# TG 16:0_10:0_10:0

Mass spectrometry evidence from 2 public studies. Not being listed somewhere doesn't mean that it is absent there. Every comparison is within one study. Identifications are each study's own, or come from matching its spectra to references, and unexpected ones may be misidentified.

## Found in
• blood plasma (Homo sapiens); 1 study
• lung (Mus musculus); 1 study
• lung (Mus musculus with Mycobacterium tuberculosis); 1 study